## ARMC10, Armadillo repeat containing 10, Bos taurus

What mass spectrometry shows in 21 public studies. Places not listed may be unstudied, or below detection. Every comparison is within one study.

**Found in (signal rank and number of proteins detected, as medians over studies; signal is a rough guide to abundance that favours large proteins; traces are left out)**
- embryo [no. 360 of 1700 (1 study)]
- 4-6 cell embryo [no. 370 of 1600 (1 study)]
- 8-12 cell embryo [no. 380 of 1600 (1 study)]
- submandibular gland [no. 940 of 3100 (1 study)]
- granulosa cells [no. 1100 of 4100 (1 study)]
- arcuate nucleus [no. 1200 of 4300 (1 study)]
- kidney [no. 1300 of 5200 (1 study)]
- anterior pituitary [no. 1200 of 3800 (1 study)]
- cerebral cortex [no. 710 of 1200 (1 study)]
- sperm [no. 940 of 1700 (3 studies, 620 to 1200)]
- blastocyst [no. 1100 of 2200 (2 studies, 630 to 1500)]
- testis [no. 1800 of 4400 (1 study)]
- cumulus cells [no. 1300 of 2100 (1 study)]
- myoblasts [no. 2000 of 4800 (1 study)]
- peripheral blood lymphocytes [no. 1300 of 1900 (1 study)]
- MDBK cells [no. 1700 of 3100 (1 study)]
- MDBK cells (Bos taurus with Caprine alphaherpesvirus 1) [no. 1700 of 3100 (1 study)]
- rumen epithelium [no. 1800 of 3000 (1 study)]

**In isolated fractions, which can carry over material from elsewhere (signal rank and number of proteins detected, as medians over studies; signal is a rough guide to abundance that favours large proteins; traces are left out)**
- heart, mitochondria [no. 470 of 3500 (1 study)]
- rod outer segments, membranes [no. 640 of 2900 (1 study)]

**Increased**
- pregnancy month >7 vs month 1-2 [corpus luteum of German Fleckvieh dairy cows]: 1.6x (n=8)
- conventional differentiation medium vs undifferentiated myoblasts in myoblast medium [primary bovine myoblast lines derived from skeletal muscle and expanded in culture]: 1.6x (n=2)